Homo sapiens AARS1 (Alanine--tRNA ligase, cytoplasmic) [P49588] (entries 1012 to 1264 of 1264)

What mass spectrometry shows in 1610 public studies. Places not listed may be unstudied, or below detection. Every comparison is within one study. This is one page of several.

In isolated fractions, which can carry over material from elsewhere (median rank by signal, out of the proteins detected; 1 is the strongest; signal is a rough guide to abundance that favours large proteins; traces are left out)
* pancreatic cancer stem cells, culture medium | rank 310 of 1400 (1 study)
* HEK293F cells, cytosol | rank 450 of 2900 (1 study)
* blood serum, depleted of abundant proteins | rank 300 of 1200 (1 study)
* Man-13 embryonic stem cells, culture medium | rank 410 of 2300 (1 study)
* PANC-1 cells, culture medium | rank 400 of 2200 (2 studies, 250 to 550)
* pancreatic stellate cells, culture medium | rank 400 of 2100 (1 study)
* AMO-1 cells, cell surface | rank 440 of 2600 (3 studies, 130 to 600)
* T128 cells, cell surface | rank 460 of 2800 (1 study)
* KE-37 cells, centrosomes | rank 480 of 3000 (1 study)
* HCT116 cells, culture medium | rank 430 of 2400 (2 studies, 320 to 540)
* trophectoderm stem cells, extracellular vesicles | rank 420 of 2300 (1 study)
* SW480 cells, culture medium | rank 410 of 2200 (1 study)
* SU-DHL-5 cells, chromatin | rank 520 of 3400 (1 study)
* HS-5 cells, culture medium | rank 400 of 1900 (1 study)
* Ewing sarcoma xenograft tumors, plasma membrane (Homo sapiens with Mus musculus) | rank 400 of 1800 (1 study)
* MDA-MB-231 cells, cytosol | rank 600 of 4200 (1 study)
* MOLM-13 cells, mitochondria | rank 430 of 2100 (1 study)
* kidney organoids, extracellular matrix | rank 570 of 3500 (1 study)
* fibroblasts, culture medium | rank 400 of 1700 (1 study)
* 16HBE14o- cells, microvesicles | rank 600 of 3800 (1 study)
* H1975 cells, culture medium | rank 340 of 1200 (1 study)
* BLaER1 cells, chromatin | rank 670 of 4800 (1 study)
* substantia nigra pars compacta, neuromelanin granules | rank 340 of 1200 (1 study)
* retina, extracellular vesicles | rank 360 of 1300 (1 study)
* A549 cells, culture medium | rank 550 of 2900 (2 studies, 310 to 780)
* platelets, secretome | rank 450 of 1900 (1 study)
* KU812 cells, RNA-binding proteome | rank 380 of 1400 (1 study)
* breast adipose tissue, extracellular vesicles | rank 500 of 2300 (1 study)
* HT-1197 cells, amyloid fraction | rank 400 of 1500 (1 study)
* AsPC-1 cells, culture medium | rank 380 of 1300 (1 study)
* KG-1a cells, SMA-resistant membranes | rank 540 of 2700 (1 study)
* SH-SY5Y cells, mitochondria | rank 580 of 3000 (1 study)
* OMM2.5 cells, extracellular vesicles | rank 430 of 1600 (1 study)
* neuroblastoma xenograft, plasma membrane | rank 720 of 4400 (1 study)
* HUVEC, culture medium | rank 610 of 3100 (1 study)
* HepG2 cells, mitochondria | rank 450 of 1700 (1 study)
* apoptotic bodies, extracellular vesicles | rank 520 of 2200 (1 study)
* BxPC-3 cells, culture medium | rank 560 of 2600 (1 study)
* AGS cells, extracellular vesicles | rank 420 of 1400 (1 study)
* adipocytes, culture medium | rank 450 of 1600 (1 study)
* HCT116 cells, membranes | rank 630 of 3100 (2 studies, 130 to 1100)
* stomach, ultrafiltrate below 10 kDa | rank 460 of 1700 (1 study)
* cerebral cortex, microvessels | rank 880 of 6100 (1 study)
* HCT116 cells, nucleus | rank 730 of 4100 (2 studies, 560 to 900)
* A549 cells, early endosomes (Homo sapiens with Influenza A virus) | rank 990 of 7400 (1 study)
* urine, extracellular vesicles | rank 480 of 1700 (1 study)
* breast fibroblasts, extracellular vesicles | rank 510 of 1900 (1 study)
* MM.1S cells, cell surface | rank 640 of 2900 (1 study)
* THP-1 cells, culture medium | rank 530 of 2000 (1 study)
* appendix, lysosome-enriched fraction | rank 580 of 2100 (1 study)
* LS1034 cells, culture medium | rank 950 of 5700 (1 study)
* 16HBE14o- cells, microvesicles (Homo sapiens with Mycobacteroides abscessus) | rank 850 of 4500 (1 study)
* iPSC-derived motor neurons, synaptosomes | rank 740 of 3300 (1 study)
* BV-173 cells, cell surface | rank 680 of 2500 (1 study)
* RPMI 8226 cells, cell surface | rank 740 of 2900 (2 studies, 660 to 820)
* dental pulp stem cells, culture medium | rank 680 of 2300 (1 study)
* retinal pigment epithelium, mitochondria-enriched fraction | rank 940 of 4100 (1 study)
* myotubes, culture medium | rank 730 of 2500 (1 study)
* ASC52telo cells, extracellular vesicles | rank 900 of 3700 (1 study)
* NCI-H358 tumoroids, extracellular matrix extract | rank 750 of 2500 (1 study)
* NBL-S cells, plasma membrane | rank 1100 of 4800 (1 study)
* SHEP21N cells, membranes | rank 900 of 3200 (1 study)
* colorectal cancer organoids, culture medium | rank 1000 of 3700 (1 study)
* SK-N-BE(2)-C cells, plasma membrane | rank 1200 of 4900 (1 study)
* HEK293 cells, nucleoplasm | rank 1200 of 4000 (1 study)

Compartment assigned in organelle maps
* cytosol | U2OS cells, Flp-In 293 cells, HFFF2 cells, HEK293 cells, SGBS preadipocytes, THP-1 cells, iNeurons, HaCaT cells, iPSC-CMs, CFBE41o- cells, A549 cells

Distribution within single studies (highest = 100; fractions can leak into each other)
* pleura cancer cell lines 100, haematopoietic and lymphoid cancer cell lines 84, kidney cancer cell lines 60, skin cancer cell lines 57, down to upper aerodigestive tract cancer cell lines 34
* HCC70 cells 100, MCF7 cells 89, LCC2 cells 76, HCC1937 cells 73, down to SK-BR-3 cells 45
* T47D cells 100, MCF7 cells 99, BT-20 cells 97, HCC1419 cells 81, down to CAL-51 cells 55
* induced pluripotent stem cells 100, cortical neurons 36, neural progenitor cells 31
* ACHN cells 100, ECRF24 cells 77, A-498 cells 60, Caki-1 cells 58, down to Caki-2 cells 46
* BV-173 cells cell surface 100, SUP-B15 cells cell surface 93, TOM-1 cells cell surface 65, SEM cells cell surface 60, down to EBV B lymphoblastoid cells cell surface 29
* HEL92.1.7 cells 100, SET-2 cells 95, MV4-11 cells 89, RS4;11 cells 79, down to MM6 cells 14
* A375 cells 100, SK-MEL-1 cells 78, SH-4 cells 57, G-361 cells 50, down to SK-MEL-3 cells 32
* TT cells 100, COR-L24 cells 98, KYSE-270 cells 45, SU.86.86 cells 33
* Caco-2 cells membranes 100
* fractions of trophectoderm stem cells: extracellular vesicles 100, whole 79, nanovesicles 35
* Huh7 cells 100, HLF cells 93, HLE cells 76, HepG2 cells 75, down to SNU-182 cells 30
* K562 cells 100, NCI-H2030 cells 67, A431 cells 58, SK-MEL-147 cells 57, down to LPS141 cells 41
* LNCaP cells 100, MCF7 cells 77, Jurkat cells 76, HepG2 cells 69, down to GAMG cells 32
* Huh7 cells 100, HLF cells 93, HLE cells 77, HepG2 cells 75, down to SNU-182 cells 30
* NCI-H1437 cells culture medium 100, NCI-H1975 cells culture medium 70, NCI-H23 cells culture medium 48
* A2780 cells 100, OVSAHO cells 76, SK-OV-3 cells 57, CaOV3 cells 56, down to NIH:OVCAR-3 cells 35
* reticulocytes 100, bone marrow reticulocytes 99, red blood cells 1
* fractions of neural stem cells: cytosol 100, whole 82, nucleus 14
* BT-549 cells 100, MCF10A cells 73, MDA-MB-231 cells 42
* fractions of HEK293T cells: whole 100, microsomes 72, REEP5-positive ER membrane vesicles 49
* fractions of MDA-MB-231 cells: small extracellular vesicles 100, motile vesicles 72, blebbisomes 66, large extracellular vesicles 43

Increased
* EBV infection (2 days) vs uninfected [primary B cells isolated from human peripheral blood and cultured]: 1.7× (n=3)
* EBV infection (4 days) vs uninfected [primary B cells isolated from human peripheral blood and cultured]: 2.4× (n=3)
* EBV infection (7 days) vs uninfected [primary B cells isolated from human peripheral blood and cultured]: 2.4× (n=3)
* EBV infection (14 days) vs uninfected [primary B cells isolated from human peripheral blood and cultured]: 2.5× (n=3)
* EBV infection (28 days) vs uninfected [primary B cells isolated from human peripheral blood and cultured]: 2.5× (n=3)
* RS-35d (20 µM, 24 h) vs DMSO vehicle [human BxPC-3 pancreatic ductal adenocarcinoma cells]: 2.1× (n=3)
* SARS-CoV-2 infection (24 h) vs mock [human Calu-3 cells]: 1.7× (n=3)
* 24 h after BCR stimulation vs before stimulation [primary chronic lymphocytic leukemia B cells from peripheral blood of patients, cultured ex vivo]: 1.8× (n=6)
* 48 h after BCR stimulation vs before stimulation [primary chronic lymphocytic leukemia B cells from peripheral blood of patients, cultured ex vivo]: 3.1× (n=6)
* 96 h after BCR stimulation vs before stimulation [primary chronic lymphocytic leukemia B cells from peripheral blood of patients, cultured ex vivo]: 4.1× (n=6)
* interferon gamma (600 ng/ml, 48 h) vs DMSO vehicle control [colorectal cancer patient-derived organoid cells expanded in culture]: 1.6× (n=3)
* GC7 vs untreated [human DU145 prostate cancer cells]: 1.5× (n=3)
* polychromatophilic stage vs late basophilic stage [FACS-sorted erythroid cells from in vitro differentiation of human CD34+ hematopoietic stem and progenitor cells]: 1.6× (n=4)
* orthochromatic stage vs polychromatophilic stage [FACS-sorted erythroid cells from in vitro differentiation of human CD34+ hematopoietic stem and progenitor cells]: 1.6× (n=4)
* V8 protease (24 h) vs vehicle control [culture medium of human HaCaT keratinocytes]: 2× (n=5)
* gefitinib-resistant HCC827/GR vs parental HCC827 [human HCC827 lung adenocarcinoma cells]: 1.7× (n=3)
* auxin-induced UPF1 depletion (18 h) vs DMSO [human HCT116 cells with auxin-inducible degron-tagged UPF1]: 1.5× (n=5)
* auxin-induced UPF1 depletion (24 h) vs DMSO [human HCT116 cells with auxin-inducible degron-tagged UPF1]: 1.7× (n=4)
* day 11 vs day 7 of culture [human hematopoietic stem cells cultured ex vivo]: 2× (n=4)
* 25 µM mitragynine (24 h) vs DMSO vehicle [human HT-29 colorectal adenocarcinoma cells]: 1.8× (n=5)
* dengue virus 2 infection vs mock, in empty-vector control cells [human Huh7.5 hepatoma cells transduced with lentivirus]: 1.7× (n=5)
* serum starvation (0.01% FBS, 1 day) vs complete medium [proliferative early-passage human IMR90 lung fibroblasts]: 2× (n=3)
* day 7 of neuronal induction vs undifferentiated iPSCs [human iPSC-derived cells carrying doxycycline-inducible NGN2, cultured feeder-free]: 1.7× (n=3)
* chronic BRAF-inhibitor resistant vs parental, both DMSO-treated [human K029A melanoma cells]: 1.6× (n=3)
* ATP6V1E1 knockdown vs non-targeting control [lysosomes isolated by Lyso-IP from human K562 CRISPRi cells (total lysosomal extract)]: 1.6× (n=3)
* day 34 vs day 22 of differentiation [kidney organoids differentiated from human induced pluripotent stem cells]: 1.7× (n=3)
* differentiation day 3 (72 h) vs proliferating myoblasts (day -1) [immortalized human KM155C25 skeletal muscle satellite cells]: 1.3× (n=3)
* differentiation day 4 (96 h) vs proliferating myoblasts (day -1) [immortalized human KM155C25 skeletal muscle satellite cells]: 1.6× (n=3)
* LNCaP prostate cancer cells vs benign RWPE-1 cells, both in MEM [human LNCaP prostate cancer cells vs human RWPE-1 benign prostate epithelial cells]: 2.3× (n=3)
* long-term estrogen-deprived (LTED) vs parental, both serum-starved and unstimulated [human MCF7 breast cancer cells]: 1.5× (n=3)
* long-term estrogen deprivation vs parental regular medium [human MCF7 breast cancer cells]: 1.6× (n=3)
* 500 nM HSND80 (24 h) vs DMSO [human MDA-MB-231 breast cancer cells]: 1.5× (n=4)
* TR-57 (150 nM, 48 h) vs DMSO vehicle [human MDA-MB-231 triple-negative breast cancer cells]: 1.6× (n=11)
* wild-type CXCR4 overexpression vs control [human MDA-MB-231 breast cancer cells]: 2.6× (n=3)
* IFN-γ (48 h) vs no IFN-γ, both with negative control siRNA [human NCI-H1944 lung adenocarcinoma cells]: 1.3× (n=3)
* IFN-γ (48 h) vs no IFN-γ, both with PTP4A1 siRNA [human NCI-H1944 lung adenocarcinoma cells]: 1.4× (n=3)
* JWJ-01-306 (5 days) vs DMSO [human pancreatic ductal adenocarcinoma cells]: 1.7× (n=3)
* sotorasib plus JWJ-01-306 vs sotorasib alone (5 days) [human pancreatic ductal adenocarcinoma cells]: 1.6× (n=3)
* compound T (48 h) vs DMSO [human PC3 cells]: 1.8× (n=3)
* β-boswellic acid (50 µM, 48 h) vs untreated [human PC-3 prostate cancer cells]: 1.7× (n=3)
* PRDX6 knockout vs wild type [human SNU475 hepatocarcinoma cells]: 1.7× (n=4)
* SW620 vs SW480 cells [human SW620 colorectal adenocarcinoma cells vs human SW480 colorectal adenocarcinoma cells]: 2.8× (n=3)
* stage T2-T3 grade 3 vs stage Ta grade 1 tumours [urothelial bladder cancer tissue from patients]: 2.1× (n=6)

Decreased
* PeS-9 (4 µM, 4 h) vs DMSO vehicle [human 22Rv1 prostate cancer cells]: 1.8× (n=3)
* actinomycin D + nutlin-3a vs untreated [human A549 lung carcinoma cells (lysate)]: 1.5× (n=3)
* adipogenic differentiation (14 days) vs undifferentiated [human bone marrow-derived mesenchymal stromal cells expanded in culture]: 3.5× (n=5)
* c9+FTLD-TDP vs healthy control [brain tissue from human donors]: 1.7× (n=10)
* STM METTL3 inhibitor vs DMSO [cultured human cells]: 1.3× (n=4)
* 120 days of differentiation vs undifferentiated stem cells [human neocortex-derived neuroepithelial stem cell cultures]: 1.6× (n=2)
* embryoid body differentiation vs undifferentiated stem cells [embryoid bodies differentiated from human H9 embryonic stem cells vs human H9 embryonic stem cells]: 1.3× (n=3)
* embryoid body differentiation vs undifferentiated stem cells [embryoid bodies differentiated from human HS980 embryonic stem cells vs human HS980 embryonic stem cells]: 1.3× (n=3)
* Barrett's esophagus vs normal esophagus [esophageal biopsies from humans]: 15× (n=5)
* neoplastic parenchyma vs histologically healthy acinar parenchyma [microdissected parenchymal regions of pancreas from pancreatic ductal adenocarcinoma patients]: 1.9× (n=9)
* Alzheimer's disease (Braak 4-6) vs non-demented controls (Braak 0-3) [frontal cortex tissue homogenates from human donors]: 1.5× (n=30)
* cerebral amyloid angiopathy vs non-demented controls (Braak 0-3) [frontal cortex tissue homogenates from human donors]: 1.9× (n=5)
* ADAM12S overexpression vs ZsGreen control [human H1688 small cell lung cancer cells stably expressing ZsGreen]: 1.6× (n=3)
* cPDS vs untreated [human HEK293T cells]: 1.7× (n=5)
* LYSET knockout vs wild type [lysosomes purified from human HEK293T cells]: 5.7× (n=3)
* day 12 of HC3X differentiation vs day 0 undifferentiated [human induced pluripotent stem cells undergoing hepatogenic differentiation]: 2× (n=4)
* day 20 of HC3X differentiation vs day 0 undifferentiated [human induced pluripotent stem cells undergoing hepatogenic differentiation]: 1.7× (n=4)
* HCMV infection (72 h) vs mock, in wild-type cells [human HFF-1 foreskin fibroblasts]: 2× (n=4)
* MG132 (from 2 h after infection) vs no MG132, in vaccinia virus infection at 12 h [human HFFF-TERT fibroblasts]: 1.3× (n=3)
* venetoclax-azacitidine resistant subline vs parental [human HL-60 acute myeloid leukemia cells]: 1.7× (n=4)
* Inflachromene (5 days) vs untreated [proliferative early-passage human IMR90 lung fibroblasts]: 1.6× (n=3)
* induced hepatocytes vs iPSCs, both control [induced hepatocytes differentiated from human iPSCs in culture vs human induced pluripotent stem cells]: 1.6× (n=5)
* Ngn2-induced neurons (18 days) vs hiPSCs [human hiPSC-derived Ngn2-induced neurons vs human hiPSCs]: 2× (n=2)
* day 4 vs day 0 of neuronal differentiation [H9 human embryonic stem cells differentiating into induced neurons by NGN2 induction]: 1.8× (n=2)
* day 6 vs day 0 of neuronal differentiation [H9 human embryonic stem cells differentiating into induced neurons by NGN2 induction]: 1.8× (n=2)
* day 8 vs day 0 of neuronal differentiation [H9 human embryonic stem cells differentiating into induced neurons by NGN2 induction]: 1.8× (n=2)
* day 10 vs day 0 of neuronal differentiation [H9 human embryonic stem cells differentiating into induced neurons by NGN2 induction]: 1.6× (n=2)
* day 12 vs day 0 of neuronal differentiation [H9 human embryonic stem cells differentiating into induced neurons by NGN2 induction]: 1.7× (n=2)
* day 3 vs day 0 of doxycycline-induced NGN3 differentiation [human NGN3-inducible iPSC-derived neurons (NGN3m line) differentiated in culture]: 1.5× (n=3)
* day 5 vs day 0 of doxycycline-induced NGN3 differentiation [human NGN3-inducible iPSC-derived neurons (NGN3m line) differentiated in culture]: 1.6× (n=3)
* day 7 of differentiation vs day 0 iPSCs [human Ff-I01 iPSCs differentiated into hepatocyte-like cells in 2D culture]: 2.6× (n=3)
* day 9 of differentiation vs day 0 iPSCs [human Ff-I01 iPSCs differentiated into hepatocyte-like cells in 2D culture]: 3.1× (n=3)
* day 11 of differentiation vs day 0 iPSCs [human Ff-I01 iPSCs differentiated into hepatocyte-like cells in 2D culture]: 4.4× (n=3)
* day 13 of differentiation vs day 0 iPSCs [human Ff-I01 iPSCs differentiated into hepatocyte-like cells in 2D culture]: 4.3× (n=3); this study has 2 more such comparisons
* lung adenocarcinoma vs matched adjacent normal lung [surgically resected lung tissue from lung adenocarcinoma patients]: 2.6× (n=22)
* co-culture with neural progenitor cells vs spheroids alone [human MCF-7 breast cancer cells FACS-sorted from 3D spheroids]: 1.7× (n=4)
* MDA-MB-231 triple-negative breast cancer cells vs non-tumorigenic MCF-10A cells [human MDA-MB-231 breast cancer cells vs human MCF-10A breast epithelial cells]: 1.8× (n=9)
* wild-type COX4I1 cDNA vs empty vector [mitochondria isolated from COX4I1-knockout human MOLM-13 leukemia cells]: 1.4× (n=3)
* neural progenitor cells vs pluripotent stem cells [neural progenitor cells differentiated from human induced pluripotent stem cells vs human induced pluripotent stem cells]: 3.2× (n=6)
* day 21 neural stem cells vs day 0 iPSCs [3D neural stem cell spheroids derived from human SBAD2 iPSCs by neural induction vs human SBAD2 induced pluripotent stem cells]: 1.8× (n=5)
* acinar cell carcinoma vs normal [formalin-fixed paraffin-embedded pancreas tissue from people]: 2.4× (n=9)
* pancreatoblastoma vs normal [formalin-fixed paraffin-embedded pancreas tissue from people]: 2.3× (n=9)
* pancreatic ductal adenocarcinoma vs normal [formalin-fixed paraffin-embedded pancreas tissue from people]: 2.7× (n=9)
* 5 uM brequinar (24 h) vs DMSO [human PaTu-8902 pancreatic cancer cells]: 1.5× (n=3)
* 500 nM brequinar (7 days) vs DMSO [human PaTu-8902 pancreatic cancer cells]: 1.6× (n=3)
* 5 uM brequinar (7 days) vs DMSO [human PaTu-8902 pancreatic cancer cells]: 1.3× (n=3)
* 5 uM brequinar (24 h) vs DMSO [human PaTu-8988T pancreatic cancer cells]: 1.4× (n=3)
* erythrocytes vs circulating reticulocytes [human erythrocytes isolated from peripheral blood vs human circulating reticulocytes isolated from peripheral blood]: 68× (n=4)
* differentiated vs undifferentiated, wild type [human SH-SY5Y neuroblastoma cells]: 1.9× (n=3)
* FB23-2 (8 µM, 24 h) vs DMSO [patient-derived SU-DIPGXIII diffuse midline glioma cells]: 1.6× (n=3)
* oxaliplatin vs untreated, both with OGT knockdown [human SW620 colorectal cancer cells]: 1.7× (n=3)
* PMA-differentiated M0 macrophages vs undifferentiated THP-1 monocytes [PMA-differentiated human THP-1 macrophages vs human THP-1 cells]: 2.4× (n=3)
* squamous cell carcinoma vs basal cell carcinoma [tumour interstitial fluid from human skin tumour biopsies]: 1.7× (n=7)
* TBXT-inhibiting DARPin D4 vs control DARPin E3_5, both with non-targeting sgRNA [human UM-Chor1 chordoma cells expressing Cas9]: 1.5× (n=3)
* TA shRNA knockdown vs no knockdown, both with doxycycline for 9 days [human WaGa Merkel cell carcinoma cells]: 1.6× (n=3)

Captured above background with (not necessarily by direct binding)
* HA-SARS-CoV-2 ORF3 pull-down vs control pull-down [anti-HA pull-downs from human A549 cells expressing HA-tagged viral proteins]: 3.2× (n=4)
* NCAP-GFP-His pull-down vs GFP-His alone, both after 100 µM arsenite for 1 h [anti-His pull-downs from human A549 lung carcinoma cells transfected with GFP-His-tagged constructs]: 2.7× (n=3)
* APEX-KCNK3 pull-down vs YFP or empty-vector control [streptavidin pull-downs of biotinylated proteins from human cells expressing APEX constructs]: quantified only in APEX-KCNK3 (n=3)
* RNA1.2 sense probe vs antisense probe [lncRNA RAP-MS pull-downs from human foreskin fibroblasts lytically infected with HCMV Toledo]: quantified only in RNA1.2 sense (n=2)
* anti-Protrudin immunoprecipitation vs no-antibody control [immunoprecipitates from DSP-crosslinked human HCT116 cells]: 2.4× (n=3)
* RPN1-biotin pull-down vs untagged wild-type control, not cross-linked [streptavidin pull-downs from human HCT116 cells]: 2.4× (n=2)
* APEX2-CFTR WT pull-down vs non-transfected cells [streptavidin pull-downs of biotinylated proteins from human HEK293 cells]: 11× (n=3)
* 10 µM P4:30 probe vs DMSO without probe [streptavidin pull-downs of probe-labeled proteins from HEK293 cell lysate]: 2.4× (n=4, technical repeats)
* APEX2-ULK1 vs APEX2 alone, both with non-targeting siRNA [APEX2 proximity-labelling streptavidin pull-downs from human HEK293 Flp-In T-REx cells]: 4.6× (n=3)
* APEX2-ULK1 vs APEX2 alone, both with FIP200 siRNA [APEX2 proximity-labelling streptavidin pull-downs from human HEK293 Flp-In T-REx cells]: 3× (n=3)
* GFP-NRBP1 pull-down vs wild-type cells (no GFP), untreated [anti-GFP pull-downs from human HEK293 cells]: 2.3× (n=5, technical repeats)
* inactive ARL5A (T30N) bait vs BioID2 alone [NeutrAvidin pull-downs of biotinylated proteins from human HEK293T cells expressing mitochondria-targeted BioID2 fusions]: 3.2× (n=3)
* HA-ACKR3 pull-down vs empty plasmid mock pull-down [anti-HA pull-downs from human HEK293T cells transiently transfected with plasmid]: 48× (n=3)
* APEX2-SEC12 vs APEX2 alone, in TECPR2 mutant cells [human 293T cells expressing APEX2 alone or APEX2-tagged ER exit site components]: 3.8× (n=4)
* APEX2-SEC13 vs APEX2 alone, in TECPR2 mutant cells [human 293T cells expressing APEX2 alone or APEX2-tagged ER exit site components]: 4.3× (n=4)
* APEX2-SEC16A vs APEX2 alone, in TECPR2 mutant cells [human 293T cells expressing APEX2 alone or APEX2-tagged ER exit site components]: 2.7× (n=4)
* APEX2-SEC24A vs APEX2 alone, in TECPR2 mutant cells [human 293T cells expressing APEX2 alone or APEX2-tagged ER exit site components]: 4.4× (n=4); this study has 3 more such comparisons
* Flag-p62 pull-down vs empty vector pull-down [anti-Flag pull-downs from human HEK293T cells]: 7.9× (n=3)
* UltraID-MALT1 wild type vs UltraID-P2A-MALT1 control [streptavidin pull-downs of biotin-labelled proteins from MALT1-knockout Jurkat cells reconstituted with UltraID constructs]: 4.5× (n=3)
* UltraID-MALT1 R518A vs UltraID-P2A-MALT1 control [streptavidin pull-downs of biotin-labelled proteins from MALT1-knockout Jurkat cells reconstituted with UltraID constructs]: 5.7× (n=3)
* surface-biotinylated capture vs control capture, hypoxia [streptavidin pull-downs from patient-derived glioblastoma culture U3017MG]: 5.4× (n=3)
* endocytosed biotinylated capture vs control capture, hypoxia [streptavidin pull-downs from patient-derived glioblastoma culture U3017MG]: 5.2× (n=3)
* APEX2-CCNF biotinylation with biotin-phenol vs without biotin-phenol [streptavidin pull-downs from human SH-SY5Y cells stably expressing myc-APEX2-CCNF]: 4.1× (n=3)
* APEX2-ULK1 wild type vs APEX2 alone, both tethered to mitochondria [APEX2 proximity-labelling streptavidin pull-downs from human U2OS Flp-In T-REx cells expressing mitochondria-anchored FRB-FIS1]: 4.4× (n=3)
* biotin-labelled surface pull-down vs no-biotin control [surface-biotinylated proteins from human U-87 MG glioblastoma cells]: quantified only in U87 biotin (n=3)
* endocytosed biotinylated capture vs control capture, hypoxia [streptavidin pull-downs from human U87MG glioma cells]: 3.4× (n=3)

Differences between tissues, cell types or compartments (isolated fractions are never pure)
* embryonal carcinoma cells vs foreskin fibroblasts [Homo sapiens]: 1.5× higher (n=3)
* late vs early endosomes, infected without amphotericin B [Homo sapiens A549 cells]: 1.6× higher (n=3)
* immune-enriched vs tumor-enriched cellular neighborhood [archival FFPE triple-negative breast cancer tissue, laser-microdissected cellular neighborhoods]: 2× lower (n=4)
* nucleus vs cytosol, resting cells [Homo sapiens CD4+ T cells]: 6.2× lower (n=3)
* membrane/organelle fraction vs cytosol, resting cells [Homo sapiens CD4+ T cells]: 4.4× lower (n=3)
* isolated cerebral vessels vs bulk cortical tissue [cortical brain tissue of healthy adult humans]: 10× lower (n=4)
* nucleus vs cytoplasm in mock-infected cells [Homo sapiens cultured cells]: 9.7× lower (n=4)
* supermeres vs extracellular vesicle pellet, 3D culture [conditioned medium of human DiFi colorectal cancer cells]: 7.3× lower (n=3)
* fibroblasts vs embryonic stem cells [Homo sapiens]: 3.4× lower (n=3)
* foreskin fibroblasts vs H9 embryonic stem cells [Homo sapiens]: 1.4× lower (n=3)
* foreskin fibroblasts vs HS980 embryonic stem cells [Homo sapiens]: 1.5× lower (n=3)
* nuclear vs cytoplasmic fraction, mock-infected [Homo sapiens foreskin fibroblasts]: 8.5× lower (n=3)
* red HAVOC partition vs bulk section [FFPE IDH-wild-type glioblastoma tissue sections]: 1.5× lower (n=3)
* HCT116 vs HCT15 cells, both with BSA vehicle [Homo sapiens]: 1.8× higher (n=6)
* nuclear fraction vs cytoplasmic fraction [Homo sapiens HEK293F cells]: 12× lower (n=4)
* microsomes vs cell lysate [human HEK293T cells expressing cleavable epitope-tagged REEP5]: 1.5× lower (n=3)
* microsomes vs cell lysate [human HEK293T cells expressing cleavable epitope-tagged SEC61b]: 1.8× lower (n=3)
* HepG2 cells vs PH5CH hepatocytes [Homo sapiens]: 1.8× higher (n=3)
* HLE cells vs PH5CH hepatocytes [Homo sapiens]: 1.9× higher (n=3)
* neurites vs somata, wild-type ZNF804A [Homo sapiens iPSC-derived cortical neurons]: 2× higher (n=5)
* KURAMOCHI vs OVSAHO cells [Homo sapiens]: 1.6× lower (n=6)
* liver sinusoidal endothelial cells vs hepatocytes [Homo sapiens]: 1.6× higher (n=3)
* low-density vs normal-density neutrophils, both from G-CSF-treated donors [Homo sapiens]: 2.1× higher (n=6)
* MCF-7 vs HEK293 cells [Homo sapiens]: 2.2× higher (n=3)
* nucleus vs whole cell input [human neural stem cells]: 4.7× lower (n=4)
* nucleus vs cytosol [human neural stem cells]: 6.3× lower (n=4)
* RKO cells vs iPSCs [Homo sapiens]: 1.3× lower (n=3)
* small extracellular vesicles vs cell lysate [human SW480 colorectal cancer cells]: 2.3× lower (n=3)
* large extracellular vesicles vs cell lysate [human SW620 colorectal cancer cells]: 1.7× higher (n=3)
* small membrane-bound remnants vs cell lysate [human SW620 colorectal cancer cells]: 2.5× higher (n=3)
* fibroblast-like synoviocytes vs mesenchymal stromal cells [Homo sapiens]: 1.6× lower (n=5)
* white matter vs cortex in control brain [laser-microdissected formalin-fixed post-mortem human brain tissue]: 1.5× higher (n=3)

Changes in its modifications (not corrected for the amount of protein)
* S249 phosphorylation (P49588): USP7 inhibitor (2 h) vs untreated [human retinal pigment epithelial cells]: 2× higher (n=3)
* S249 phosphorylation (P49588): USP7 inhibitor (4 h) vs untreated [human retinal pigment epithelial cells]: 3.2× higher (n=2)
* S249 phosphorylation (P49588): okadaic acid vs untreated [human retinal pigment epithelial cells]: 1.8× higher (n=3)
* S399 phosphorylation (P49588): USP7 inhibitor (2 h) vs untreated [human retinal pigment epithelial cells]: 2× higher (n=3)
* S399 phosphorylation (P49588): USP7 inhibitor (4 h) vs untreated [human retinal pigment epithelial cells]: 2.9× higher (n=2)
* S399 phosphorylation (P49588): okadaic acid vs untreated [human retinal pigment epithelial cells]: 2.1× higher (n=3)
* S555 phosphorylation (P49588): 18 nM carfilzomib (24 h) vs DMSO [human MM.1S multiple myeloma cells]: 15× higher (n=3)
* Y667 phosphotyrosine (P49588): pirtobrutinib vs DMSO in wild-type BTK cells [human TMD8 lymphoma cells expressing BTK]: 2.1× lower (n=2)
* Y667 phosphotyrosine (P49588): pirtobrutinib vs DMSO in BTK L528W cells [human TMD8 lymphoma cells expressing BTK]: 2.6× lower (n=3)